pdi-6 – Protein disulfide-isomerase A6 homolog, Caenorhabditis elegans

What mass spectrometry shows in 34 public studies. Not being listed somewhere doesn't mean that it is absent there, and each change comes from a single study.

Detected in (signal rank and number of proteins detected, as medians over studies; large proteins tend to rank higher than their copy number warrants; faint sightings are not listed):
intestine [#120 of 2100 (1 study)]
L4 larva [#220 of 3800 (2 studies, 200 to 240)]
larva [#220 of 3300 (1 study)]
whole animal [#270 of 4300 (5 studies, 190 to 460)]
gravid adult [#280 of 3400 (1 study)]
whole organism [#360 of 4100 (6 studies, 280 to 620)]
dauer larva [#320 of 3100 (1 study)]
adult worm [#260 of 2100 (1 study)]
whole body [#460 of 5100 (9 studies, middle half 400 to 560)]
young adult [#380 of 3000 (4 studies, 200 to 490)]
whole worm [#360 of 1400 (1 study)]
embryo [#480 of 1900 (1 study)]
gonad [#560 of 2500 (1 study)]

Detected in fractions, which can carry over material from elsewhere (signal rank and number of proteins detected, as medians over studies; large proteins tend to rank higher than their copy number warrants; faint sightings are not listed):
L4 larva, mitochondria [#120 of 5900 (1 study)]
whole-animal lysate, soluble fraction [#260 of 4000 (1 study)]
larva, soluble fraction [#170 of 790 (1 study)]
whole animal, insoluble fraction [#430 of 3900 (1 study)]
whole animal, polysomes [#380 of 2900 (1 study)]

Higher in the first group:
whole daf-2(e1370) mutant Caenorhabditis elegans larvae | L3 larvae (exiting dauer) vs dauer larvae | 1.6-fold (n=3)

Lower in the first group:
single whole adult Caenorhabditis elegans worms | adult day 10 vs adult day 1 | 2-fold (n=10)
single whole adult Caenorhabditis elegans worms | adult day 10 vs adult day 5 | 1.6-fold (n=10)

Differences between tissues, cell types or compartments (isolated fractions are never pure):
Caenorhabditis elegans | gonad vs intestine, single-worm tissue | 10-fold lower (n=6)
Caenorhabditis elegans | gonad vs intestine, tissue pooled from five worms | 8.9-fold lower (n=4)
Caenorhabditis elegans | gonad vs intestine | 14-fold lower (n=3)